Compounds identified in culture extracts of a soil Rahnella aquatilis isolate

Rahnella aquatilis is a gram-negative bacterium of the order Enterobacterales found in water and soil. An isolate from Wisconsin soil was grown in a small liquid culture and extracted with methanol by solid-phase extraction. The extract was analysed by LC-MS/MS, and compounds were named by matching fragment spectra to libraries.

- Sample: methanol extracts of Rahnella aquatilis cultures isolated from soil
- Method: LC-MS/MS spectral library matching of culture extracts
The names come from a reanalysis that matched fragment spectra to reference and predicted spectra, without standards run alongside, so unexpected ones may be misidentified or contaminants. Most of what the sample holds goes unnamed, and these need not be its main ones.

- C10:0 N-Acyl arginine
- Cyclo(Trp-Pro)
- cyclo(Tyr-Pro)
- Lumichrome
- N8-Acetylspermidine
- Phe-C8:0

N8-acetylspermidine is an acetylated polyamine, and bacteria acetylate polyamines as part of their turnover. The decanoyl-arginine and octanoyl-phenylalanine matches are N-acyl amino acids. Cyclo(Trp-Pro) and cyclo(Tyr-Pro) are diketopiperazines that bacteria make, though they can also form from peptides in heated media.